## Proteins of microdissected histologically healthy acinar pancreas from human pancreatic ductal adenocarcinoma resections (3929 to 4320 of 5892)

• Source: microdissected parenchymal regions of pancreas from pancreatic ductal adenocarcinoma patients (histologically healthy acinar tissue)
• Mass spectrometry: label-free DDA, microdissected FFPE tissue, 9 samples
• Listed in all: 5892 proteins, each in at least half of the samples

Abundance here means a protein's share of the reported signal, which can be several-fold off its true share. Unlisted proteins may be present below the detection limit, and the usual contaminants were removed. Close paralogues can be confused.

rank,symbol,protein,share (ppm)
3929,MRPS18B,Small ribosomal subunit protein mS40,7.1
3930,DNAJC25,DnaJ homolog subfamily C member 25,7.1
3931,SMYD5,Protein-lysine N-trimethyltransferase SMYD5,7.1
3932,TRMT112,Multifunctional methyltransferase subunit TRM112-like protein,7.1
3933,COX20,"Cytochrome c oxidase assembly protein COX20, mitochondrial",7.1
3934,SCAMP1,Secretory carrier-associated membrane protein 1,7.1
3935,FMNL2,Formin-like protein 2,7.1
3936,VPS11,Vacuolar protein sorting-associated protein 11 homolog,7.1
3937,ASH2L,Set1/Ash2 histone methyltransferase complex subunit ASH2,7.1
3938,DCAF11,DDB1- and CUL4-associated factor 11,7.1
3939,GADD45GIP1,Large ribosomal subunit protein mL64,7.1
3940,FBP2,"Fructose-1,6-bisphosphatase isozyme 2",7.1
3941,BPGM,Bisphosphoglycerate mutase,7.1
3942,DDX24,ATP-dependent RNA helicase DDX24,7.1
3943,UCK2,Uridine-cytidine kinase 2,7
3944,KIF1A,Kinesin-like protein KIF1A,7
3945,PNPLA2,Patatin-like phospholipase domain-containing protein 2,7
3946,GCC1,GRIP and coiled-coil domain-containing protein 1,7
3947,SMAD3,Mothers against decapentaplegic homolog 3,7
3948,PPP4R1,Serine/threonine-protein phosphatase 4 regulatory subunit 1,7
3949,B4GAT1,"Beta-1,4-glucuronyltransferase 1",7
3950,CDH17,Cadherin-17,7
3951,SNX7,Sorting nexin-7,7
3952,SHBG,Sex hormone-binding globulin,7
3953,KSR1,Kinase suppressor of Ras 1,7
3954,ITGAX,Integrin alpha-X,7
3955,CFAP20,Cilia- and flagella-associated protein 20,7
3956,OSBPL2,Oxysterol-binding protein-related protein 2,7
3957,DNAJA3,"DnaJ homolog subfamily A member 3, mitochondrial",7
3958,GTF3C5,General transcription factor 3C polypeptide 5,7
3959,LRRC8A,Volume-regulated anion channel subunit LRRC8A,6.9
3960,RBM22,Pre-mRNA-splicing factor RBM22,6.9
3961,SULT1B1,Sulfotransferase 1B1,6.9
3962,MRPL16,Large ribosomal subunit protein uL16m,6.9
3963,ZNRF2,E3 ubiquitin-protein ligase ZNRF2,6.9
3964,ASB9,Ankyrin repeat and SOCS box protein 9,6.9
3965,JTB,Protein JTB,6.9
3966,KPNA4,Importin subunit alpha-3,6.9
3967,PTRHD1,Putative peptidyl-tRNA hydrolase PTRHD1,6.9
3968,H2BC20P,Putative histone H2B type 2-C,6.9
3969,POLR2E,"DNA-directed RNA polymerases I, II, and III subunit RPABC1",6.9
3970,SH3BGRL2,SH3 domain-binding glutamic acid-rich-like protein 2,6.9
3971,UGT2A3,UDP-glucuronosyltransferase 2A3,6.9
3972,FTSJ3,pre-rRNA 2'-O-ribose RNA methyltransferase FTSJ3,6.9
3973,NCBP2,Nuclear cap-binding protein subunit 2,6.9
3974,XPC,DNA repair protein complementing XP-C cells,6.9
3975,PEX3,Peroxisomal biogenesis factor 3,6.9
3976,SDCBP,Syntenin-1,6.9
3977,SYNE1,Nesprin-1,6.9
3978,CGGBP1,CGG triplet repeat-binding protein 1,6.9
3979,TP53I11,Tumor protein p53-inducible protein 11,6.8
3980,SPRYD7,SPRY domain-containing protein 7,6.8
3981,ECE1,Endothelin-converting enzyme 1,6.8
3982,MICAL2,[F-actin]-monooxygenase MICAL2,6.8
3983,LSM1,U6 snRNA-associated Sm-like protein LSm1,6.8
3984,CIAO3,Cytosolic iron-sulfur assembly component 3,6.8
3985,ITGA5,Integrin alpha-5,6.8
3986,RRP1,Ribosomal RNA processing protein 1 homolog A,6.8
3987,UQCC2,Ubiquinol-cytochrome c reductase complex assembly factor 2,6.8
3988,PDK2,"[Pyruvate dehydrogenase (acetyl-transferring)] kinase isozyme 2, mitochondrial",6.8
3989,TELO2,Telomere length regulation protein TEL2 homolog,6.8
3990,MFAP1,Microfibrillar-associated protein 1,6.8
3991,ADO,2-aminoethanethiol dioxygenase,6.8
3992,SLC30A9,"Proton-coupled zinc antiporter SLC30A9, mitochondrial",6.8
3993,PLSCR4,Phospholipid scramblase 4,6.8
3994,RNASE7,Ribonuclease 7,6.8
3995,GPX8,Probable glutathione peroxidase 8,6.8
3996,GGT7,Glutathione hydrolase 7,6.8
3997,ACYP2,Acylphosphatase-2,6.8
3998,COMMD8,COMM domain-containing protein 8,6.8
3999,NUBP1,Cytosolic Fe-S cluster assembly factor NUBP1,6.8
4000,FERMT1,Fermitin family homolog 1,6.8
4001,ENPEP,Glutamyl aminopeptidase,6.8
4002,NAGLU,Alpha-N-acetylglucosaminidase,6.8
4003,INPPL1,"Phosphatidylinositol 3,4,5-trisphosphate 5-phosphatase 2",6.7
4004,PRPF38B,Pre-mRNA-splicing factor 38B,6.7
4005,SNRPC,U1 small nuclear ribonucleoprotein C,6.7
4006,GUCY1A1,Guanylate cyclase soluble subunit alpha-1,6.7
4007,ARHGAP45,Rho GTPase-activating protein 45,6.7
4008,APOBEC2,C->U-editing enzyme APOBEC-2,6.7
4009,PDE4DIP,Myomegalin,6.7
4010,CELF1,CUGBP Elav-like family member 1,6.7
4011,INTS13,Integrator complex subunit 13,6.7
4012,ZCCHC8,Zinc finger CCHC domain-containing protein 8,6.7
4013,METTL3,N(6)-adenosine-methyltransferase catalytic subunit METTL3,6.7
4014,HLA-G,"HLA class I histocompatibility antigen, alpha chain G",6.7
4015,TMEM70,"Transmembrane protein 70, mitochondrial",6.7
4016,C11orf98,Uncharacterized protein C11orf98,6.7
4017,LMF1,Lipase maturation factor 1,6.7
4018,BAIAP2,BAR/IMD domain-containing adapter protein 2,6.7
4019,ZC3H11A,Zinc finger CCCH domain-containing protein 11A,6.7
4020,LRRC1,Leucine-rich repeat-containing protein 1,6.7
4021,FAAH,Fatty-acid amide hydrolase 1,6.7
4022,LARP7,La-related protein 7,6.7
4023,PLEKHF2,Pleckstrin homology domain-containing family F member 2,6.6
4024,FNBP1,Formin-binding protein 1,6.6
4025,FHIP2A,FHF complex subunit HOOK interacting protein 2A,6.6
4026,PDZD11,PDZ domain-containing protein 11,6.6
4027,DGUOK,"Deoxyguanosine kinase, mitochondrial",6.6
4028,LSM12,Protein LSM12,6.6
4029,ODAD3,Outer dynein arm-docking complex subunit 3,6.6
4030,FRZB,Secreted frizzled-related protein 3,6.6
4031,NFU1,"NFU1 iron-sulfur cluster scaffold homolog, mitochondrial",6.6
4032,DDX47,Probable ATP-dependent RNA helicase DDX47,6.6
4033,ARID1A,AT-rich interactive domain-containing protein 1A,6.6
4034,PDF,"Peptide deformylase, mitochondrial",6.5
4035,CTNND2,Catenin delta-2,6.5
4036,NDUFAF4,NADH dehydrogenase [ubiquinone] 1 alpha subcomplex assembly factor 4,6.5
4037,TOMM34,Mitochondrial import receptor subunit TOM34,6.5
4038,WDR3,WD repeat-containing protein 3,6.5
4039,MICU1,"Calcium uptake protein 1, mitochondrial",6.5
4040,CRYBG1,Beta/gamma crystallin domain-containing protein 1,6.5
4041,SIRT2,NAD-dependent protein deacetylase sirtuin-2,6.5
4042,IFITM3,Interferon-induced transmembrane protein 3,6.5
4043,CA12,Carbonic anhydrase 12,6.5
4044,WNK1,Serine/threonine-protein kinase WNK1,6.5
4045,ATP5MK,"ATP synthase F(0) complex subunit k, mitochondrial",6.5
4046,FAM50A,Protein FAM50A,6.5
4047,ACYP1,Acylphosphatase-1,6.5
4048,MRPL22,Large ribosomal subunit protein uL22m,6.4
4049,RPRD1A,Regulation of nuclear pre-mRNA domain-containing protein 1A,6.4
4050,LSM4,U6 snRNA-associated Sm-like protein LSm4,6.4
4051,MAP2K4,Dual specificity mitogen-activated protein kinase kinase 4,6.4
4052,C4A,Complement C4-A,6.4
4053,ST14,Suppressor of tumorigenicity 14 protein,6.4
4054,RNF40,E3 ubiquitin-protein ligase BRE1B,6.4
4055,IMPACT,Protein IMPACT,6.4
4056,PPIL4,Peptidyl-prolyl cis-trans isomerase-like 4,6.4
4057,FMOD,Fibromodulin,6.4
4058,HOOK2,Protein Hook homolog 2,6.4
4059,CERT1,Ceramide transfer protein,6.4
4060,BAAT,Bile acid-CoA:amino acid N-acyltransferase,6.4
4061,COQ10B,"Coenzyme Q-binding protein COQ10 homolog B, mitochondrial",6.4
4062,NIFK,MKI67 FHA domain-interacting nucleolar phosphoprotein,6.3
4063,GMFG,Glia maturation factor gamma,6.3
4064,MEAK7,MTOR-associated protein MEAK7,6.3
4065,PNO1,RNA-binding protein PNO1,6.3
4066,UBXN4,UBX domain-containing protein 4,6.3
4067,NPC1,NPC intracellular cholesterol transporter 1,6.3
4068,EPDR1,Mammalian ependymin-related protein 1,6.3
4069,GSTZ1,Maleylacetoacetate isomerase,6.3
4070,YARS2,"Tyrosine--tRNA ligase, mitochondrial",6.3
4071,IGF2BP2,Insulin-like growth factor 2 mRNA-binding protein 2,6.3
4072,MRPL9,Large ribosomal subunit protein bL9m,6.3
4073,CCZ1B,Vacuolar fusion protein CCZ1 homolog B,6.3
4074,SNRPB2,U2 small nuclear ribonucleoprotein B'',6.3
4075,MRPS14,Small ribosomal subunit protein uS14m,6.3
4076,PLEKHA1,Pleckstrin homology domain-containing family A member 1,6.3
4077,IL4I1,L-amino-acid oxidase,6.2
4078,KCNJ5,G protein-activated inward rectifier potassium channel 4,6.2
4079,SRP19,Signal recognition particle 19 kDa protein,6.2
4080,BUD31,Protein BUD31 homolog,6.2
4081,KPNA3,Importin subunit alpha-4,6.2
4082,ATG16L1,Autophagy-related protein 16-1,6.2
4083,PPP1R9B,Neurabin-2,6.2
4084,ZC3H18,Zinc finger CCCH domain-containing protein 18,6.2
4085,TBC1D8B,TBC1 domain family member 8B,6.2
4086,TOP3B,DNA topoisomerase 3-beta-1,6.2
4087,GRWD1,Glutamate-rich WD repeat-containing protein 1,6.2
4088,IRF9,Interferon regulatory factor 9,6.2
4089,HSD3B1,3 beta-hydroxysteroid dehydrogenase/Delta 5-->4-isomerase type 1,6.2
4090,ARHGAP6,Rho GTPase-activating protein 6,6.2
4091,RAB9A,Ras-related protein Rab-9A,6.2
4092,CEPT1,Choline/ethanolaminephosphotransferase 1,6.2
4093,SPECC1,Cytospin-B,6.2
4094,MT-ND1,NADH-ubiquinone oxidoreductase chain 1,6.2
4095,CST6,Cystatin-M,6.2
4096,ADI1,Acireductone dioxygenase,6.2
4097,GTF3C4,General transcription factor 3C polypeptide 4,6.1
4098,MOCS2,Molybdopterin synthase catalytic subunit,6.1
4099,EXOSC5,Exosome complex component RRP46,6.1
4100,MUC6,Mucin-6,6.1
4101,LMTK2,Serine/threonine-protein kinase LMTK2,6.1
4102,VAV1,Proto-oncogene vav,6.1
4103,DNAH1,Dynein axonemal heavy chain 1,6.1
4104,ATM,Serine-protein kinase ATM,6.1
4105,PARD3,Partitioning defective 3 homolog,6.1
4106,WDR81,WD repeat-containing protein 81,6.1
4107,PADI4,Protein-arginine deiminase type-4,6.1
4108,UTP25,U3 small nucleolar RNA-associated protein 25 homolog,6.1
4109,TLR3,Toll-like receptor 3,6.1
4110,TSC22D4,TSC22 domain family protein 4,6.1
4111,INTS6,Integrator complex subunit 6,6.1
4112,TMEM87A,Transmembrane protein 87A,6.1
4113,SERPINE2,Glia-derived nexin,6.1
4114,APAF1,Apoptotic protease-activating factor 1,6.1
4115,MRPL47,Large ribosomal subunit protein uL29m,6
4116,NXF1,Nuclear RNA export factor 1,6
4117,IFIT5,Interferon-induced protein with tetratricopeptide repeats 5,6
4118,SLC66A3,Solute carrier family 66 member 3,6
4119,BCL2L1,Bcl-2-like protein 1,6
4120,MRPS35,Small ribosomal subunit protein mS35,6
4121,HTRA1,Serine protease HTRA1,6
4122,CDC16,Cell division cycle protein 16 homolog,6
4123,ALDH8A1,2-aminomuconic semialdehyde dehydrogenase,6
4124,FNDC1,Fibronectin type III domain-containing protein 1,6
4125,CD48,CD48 antigen,6
4126,EFR3A,Protein EFR3 homolog A,6
4127,D2HGDH,"D-2-hydroxyglutarate dehydrogenase, mitochondrial",6
4128,MLPH,Melanophilin,6
4129,ALG11,"GDP-Man:Man(3)GlcNAc(2)-PP-Dol alpha-1,2-mannosyltransferase",5.9
4130,NUDT2,Bis(5'-nucleosyl)-tetraphosphatase [asymmetrical],5.9
4131,VAMP7,Vesicle-associated membrane protein 7,5.9
4132,NOL11,Nucleolar protein 11,5.9
4133,SELENOO,"Protein adenylyltransferase SelO, mitochondrial",5.9
4134,ARHGEF5,Rho guanine nucleotide exchange factor 5,5.9
4135,LGALS8,Galectin-8,5.9
4136,DNMT1,DNA (cytosine-5)-methyltransferase 1,5.9
4137,NSUN4,5-cytosine rRNA methyltransferase NSUN4,5.9
4138,SH3YL1,SH3 domain-containing YSC84-like protein 1,5.9
4139,UBXN7,UBX domain-containing protein 7,5.9
4140,BCAR1,Breast cancer anti-estrogen resistance protein 1,5.9
4141,FGGY,FGGY carbohydrate kinase domain-containing protein,5.9
4142,RIOX1,Ribosomal oxygenase 1,5.9
4143,PLPP3,Phospholipid phosphatase 3,5.9
4144,MGLL,Monoglyceride lipase,5.9
4145,PHKA2,"Phosphorylase b kinase regulatory subunit alpha, liver isoform",5.8
4146,PADI1,Protein-arginine deiminase type-1,5.8
4147,STXBP5,Syntaxin-binding protein 5,5.8
4148,MKNK1,MAP kinase-interacting serine/threonine-protein kinase 1,5.8
4149,ASPSCR1,Tether containing UBX domain for GLUT4,5.8
4150,GSDMD,Gasdermin-D,5.8
4151,ASCC2,Activating signal cointegrator 1 complex subunit 2,5.8
4152,TEP1,Telomerase protein component 1,5.8
4153,GPAA1,GPI-anchor transamidase component GPAA1,5.8
4154,FMR1,Fragile X messenger ribonucleoprotein 1,5.8
4155,DHX38,Pre-mRNA-splicing factor ATP-dependent RNA helicase PRP16,5.8
4156,MAN2B2,Epididymis-specific alpha-mannosidase,5.8
4157,ACY3,N-acyl-aromatic-L-amino acid amidohydrolase (carboxylate-forming),5.8
4158,CD2BP2,CD2 antigen cytoplasmic tail-binding protein 2,5.8
4159,MRPL50,Large ribosomal subunit protein mL50,5.8
4160,SCEL,Sciellin,5.8
4161,CC2D1B,Coiled-coil and C2 domain-containing protein 1B,5.8
4162,MSTO1,Protein misato homolog 1,5.8
4163,NELFB,Negative elongation factor B,5.8
4164,KRT20,"Keratin, type I cytoskeletal 20",5.8
4165,LRRC15,Leucine-rich repeat-containing protein 15,5.8
4166,EIF1AX,"Eukaryotic translation initiation factor 1A, X-chromosomal",5.8
4167,AFMID,Kynurenine formamidase,5.8
4168,KCNAB2,Voltage-gated potassium channel subunit beta-2,5.8
4169,MARS2,"Methionine--tRNA ligase, mitochondrial",5.8
4170,YIPF4,Protein YIPF4,5.7
4171,SRPX2,Sushi repeat-containing protein SRPX2,5.7
4172,PLCB3,"1-phosphatidylinositol 4,5-bisphosphate phosphodiesterase beta-3",5.7
4173,PDHA2,"Pyruvate dehydrogenase E1 component subunit alpha, testis-specific form, mitochondrial",5.7
4174,XRN1,5'-3' exoribonuclease 1,5.7
4175,MICALL2,MICAL-like protein 2,5.7
4176,AGTRAP,Type-1 angiotensin II receptor-associated protein,5.7
4177,HSD3B7,3 beta-hydroxysteroid dehydrogenase type 7,5.7
4178,MRPS11,Small ribosomal subunit protein uS11m,5.7
4179,MEMO1,Protein MEMO1,5.7
4180,TEX10,Testis-expressed protein 10,5.7
4181,PQBP1,Polyglutamine-binding protein 1,5.7
4182,ADRA2A,Alpha-2A adrenergic receptor,5.7
4183,CREB1,Cyclic AMP-responsive element-binding protein 1,5.7
4184,IFI30,Gamma-interferon-inducible lysosomal thiol reductase,5.7
4185,TBL1XR1,F-box-like/WD repeat-containing protein TBL1XR1,5.7
4186,PPP2R5E,Serine/threonine-protein phosphatase 2A 56 kDa regulatory subunit epsilon isoform,5.7
4187,HTRA2,"Serine protease HTRA2, mitochondrial",5.7
4188,MRPS6,Small ribosomal subunit protein bS6m,5.7
4189,IGKV4-1,Immunoglobulin kappa variable 4-1,5.6
4190,PPP6R1,Serine/threonine-protein phosphatase 6 regulatory subunit 1,5.6
4191,TRIR,Telomerase RNA component interacting RNase,5.6
4192,SCO2,"Protein SCO2 homolog, mitochondrial",5.6
4193,EPS8L3,Epidermal growth factor receptor kinase substrate 8-like protein 3,5.6
4194,MSMO1,Methylsterol monooxygenase 1,5.6
4195,REEP6,Receptor expression-enhancing protein 6,5.6
4196,CPZ,Carboxypeptidase Z,5.6
4197,MMP8,Neutrophil collagenase,5.6
4198,RETREG3,Reticulophagy regulator 3,5.6
4199,ARHGAP5,Rho GTPase-activating protein 5,5.6
4200,CGNL1,Cingulin-like protein 1,5.6
4201,FRMD8,FERM domain-containing protein 8,5.6
4202,STX6,Syntaxin-6,5.6
4203,CHMP4A,Charged multivesicular body protein 4a,5.5
4204,ARSD,Arylsulfatase D,5.5
4205,YAP1,Transcriptional coactivator YAP1,5.5
4206,RASSF4,Ras association domain-containing protein 4,5.5
4207,ZNF622,Cytoplasmic 60S subunit biogenesis factor ZNF622,5.5
4208,MRPS30,Large ribosomal subunit protein mL65,5.5
4209,TOR1B,Torsin-1B,5.5
4210,CFD,Complement factor D,5.5
4211,STAG1,Cohesin subunit SA-1,5.5
4212,WDSUB1,"WD repeat, SAM and U-box domain-containing protein 1",5.5
4213,HS2ST1,Heparan sulfate 2-O-sulfotransferase 1,5.5
4214,SULT2B1,Sulfotransferase 2B1,5.5
4215,NEBL,Nebulette,5.5
4216,HSPB8,Heat shock protein beta-8,5.5
4217,SLC44A1,Choline transporter-like protein 1,5.5
4218,STX17,Syntaxin-17,5.5
4219,NUFIP2,FMR1-interacting protein NUFIP2,5.5
4220,SRA1,Steroid receptor RNA activator 1,5.5
4221,AMACR,Alpha-methylacyl-CoA racemase,5.5
4222,FCN3,Ficolin-3,5.5
4223,CREG1,Protein CREG1,5.5
4224,HSPA14,Heat shock 70 kDa protein 14,5.5
4225,ITCH,E3 ubiquitin-protein ligase Itchy homolog,5.5
4226,SLC35A4,SLC35A4 upstream open reading frame protein,5.5
4227,TMOD1,Tropomodulin-1,5.5
4228,PGP,Glycerol-3-phosphate phosphatase,5.5
4229,KIF3A,Kinesin-like protein KIF3A,5.5
4230,FMO1,Flavin-containing monooxygenase 1,5.5
4231,DHX16,Pre-mRNA-splicing factor ATP-dependent RNA helicase DHX16,5.5
4232,UBL7,Ubiquitin-like protein 7,5.5
4233,EGFR,Epidermal growth factor receptor,5.5
4234,FBXO45,F-box/SPRY domain-containing protein 1,5.4
4235,EVL,Ena/VASP-like protein,5.4
4236,TRIP4,Activating signal cointegrator 1,5.4
4237,TBC1D5,TBC1 domain family member 5,5.4
4238,SLC3A1,Amino acid transporter heavy chain SLC3A1,5.4
4239,GIMAP1,GTPase IMAP family member 1,5.4
4240,SUDS3,Sin3 histone deacetylase corepressor complex component SDS3,5.4
4241,ERBIN,Erbin,5.4
4242,EXOC6B,Exocyst complex component 6B,5.4
4243,SMCHD1,Structural maintenance of chromosomes flexible hinge domain-containing protein 1,5.4
4244,PLOD2,"Procollagen-lysine,2-oxoglutarate 5-dioxygenase 2",5.4
4245,DCDC2,Doublecortin domain-containing protein 2,5.4
4246,MMP2,72 kDa type IV collagenase,5.4
4247,NDUFAF7,"Protein arginine methyltransferase NDUFAF7, mitochondrial",5.4
4248,NOL9,Polynucleotide 5'-hydroxyl-kinase NOL9,5.4
4249,MRPS15,Small ribosomal subunit protein uS15m,5.4
4250,ABCB10,"ATP-binding cassette sub-family B member 10, mitochondrial",5.4
4251,COQ8B,"Atypical kinase COQ8B, mitochondrial",5.4
4252,PGGT1B,Geranylgeranyl transferase type-1 subunit beta,5.4
4253,IRF2BPL,Probable E3 ubiquitin-protein ligase IRF2BPL,5.4
4254,MSRA,Mitochondrial peptide methionine sulfoxide reductase,5.3
4255,BHLHE40,Class E basic helix-loop-helix protein 40,5.3
4256,MX2,Interferon-induced GTP-binding protein Mx2,5.3
4257,ZNF22,Zinc finger protein 22,5.3
4258,LYRM1,LYR motif-containing protein 1,5.3
4259,TMPPE,Transmembrane protein with metallophosphoesterase domain,5.3
4260,COPS7B,COP9 signalosome complex subunit 7b,5.3
4261,TFIP11,Tuftelin-interacting protein 11,5.3
4262,ZW10,Centromere/kinetochore protein zw10 homolog,5.3
4263,C8orf33,UPF0488 protein C8orf33,5.3
4264,DDX56,Probable ATP-dependent RNA helicase DDX56,5.3
4265,ITSN1,Intersectin-1,5.3
4266,IPO8,Importin-8,5.3
4267,PROCR,Endothelial protein C receptor,5.3
4268,PHLDB2,Pleckstrin homology-like domain family B member 2,5.3
4269,FOLR2,Folate receptor beta,5.3
4270,BASP1,Brain acid soluble protein 1,5.3
4271,PLEKHS1,Pleckstrin homology domain-containing family S member 1,5.3
4272,CSRP2,Cysteine and glycine-rich protein 2,5.3
4273,STK10,Serine/threonine-protein kinase 10,5.3
4274,NOSTRIN,Nostrin,5.3
4275,GRB14,Growth factor receptor-bound protein 14,5.3
4276,MBLAC2,Acyl-coenzyme A thioesterase MBLAC2,5.3
4277,ALG3,"Dol-P-Man:Man(5)GlcNAc(2)-PP-Dol alpha-1,3-mannosyltransferase",5.3
4278,GSK3B,Glycogen synthase kinase-3 beta,5.3
4279,ANKRD17,Ankyrin repeat domain-containing protein 17,5.3
4280,MICU2,"Calcium uptake protein 2, mitochondrial",5.3
4281,ATP6AP2,Renin receptor,5.3
4282,F13B,Coagulation factor XIII B chain,5.2
4283,PLEKHF1,Pleckstrin homology domain-containing family F member 1,5.2
4284,CCNDBP1,Cyclin-D1-binding protein 1,5.2
4285,PATJ,InaD-like protein,5.2
4286,DST,Dystonin,5.2
4287,MPP1,55 kDa erythrocyte membrane protein,5.2
4288,PPIC,Peptidyl-prolyl cis-trans isomerase C,5.2
4289,SELENOF,Selenoprotein F,5.2
4290,PTDSS2,Phosphatidylserine synthase 2,5.2
4291,PEX5,Peroxisomal targeting signal 1 receptor,5.2
4292,DNAJB4,DnaJ homolog subfamily B member 4,5.2
4293,MAP1LC3B,Microtubule-associated protein 1 light chain 3 beta,5.2
4294,ACOT7,Cytosolic acyl coenzyme A thioester hydrolase,5.2
4295,NDUFAB1,"Acyl carrier protein, mitochondrial",5.2
4296,CCDC127,Coiled-coil domain-containing protein 127,5.2
4297,NMRAL1,NmrA-like family domain-containing protein 1,5.2
4298,TRAPPC11,Trafficking protein particle complex subunit 11,5.2
4299,RFC5,Replication factor C subunit 5,5.2
4300,AP1S2,AP-1 complex subunit sigma-2,5.2
4301,CPN2,Carboxypeptidase N subunit 2,5.2
4302,PITPNM1,Membrane-associated phosphatidylinositol transfer protein 1,5.2
4303,SCAF8,SR-related and CTD-associated factor 8,5.2
4304,FCGRT,IgG receptor FcRn large subunit p51,5.2
4305,TRPM4,Transient receptor potential cation channel subfamily M member 4,5.2
4306,SMAP,Small acidic protein,5.2
4307,PECR,Peroxisomal trans-2-enoyl-CoA reductase,5.1
4308,PERP,p53 apoptosis effector related to PMP-22,5.1
4309,RFC3,Replication factor C subunit 3,5.1
4310,ANKMY2,Ankyrin repeat and MYND domain-containing protein 2,5.1
4311,STK26,Serine/threonine-protein kinase 26,5.1
4312,MRPS33,Small ribosomal subunit protein mS33,5.1
4313,SLC12A7,Solute carrier family 12 member 7,5.1
4314,PLPP2,Phospholipid phosphatase 2,5.1
4315,EMG1,Ribosomal RNA small subunit methyltransferase NEP1,5.1
4316,NDRG3,Protein NDRG3,5.1
4317,PYROXD2,Pyridine nucleotide-disulfide oxidoreductase domain-containing protein 2,5.1
4318,PPP3CB,Serine/threonine-protein phosphatase 2B catalytic subunit beta isoform,5.1
4319,CAPN6,Calpain-6,5.1
4320,TSPAN15,Tetraspanin-15,5.1